rig-3 (Neuronal immunoglobulin domain-containing protein rig-3) in Caenorhabditis elegans [Q18806]

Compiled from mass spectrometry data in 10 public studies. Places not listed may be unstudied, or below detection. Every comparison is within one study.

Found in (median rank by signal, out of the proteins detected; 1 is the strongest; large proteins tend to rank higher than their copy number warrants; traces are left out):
• young adult  #2200 of 5200 (2 studies, 1300 to 3000)
• L4 larva  #3300 of 6000 (1 study)
• whole body  #3100 of 5200 (6 studies, 1800 to 3600)
• whole organism  #3400 of 5300 (1 study)
• whole animal  #4000 of 6000 (1 study)

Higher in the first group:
• whole adult C. elegans worms; daf-2(e1370) vs wild type, both at day 15 of adulthood: 1.9x (n=4)
• whole adult Caenorhabditis elegans worms fed E. coli HT115; tif-1A RNAi vs control RNAi at adult day 12: 1.7x (n=5)

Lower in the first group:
• whole adult C. elegans worms; day 15 vs day 1 of adulthood, wild type: 1.7x (n=4)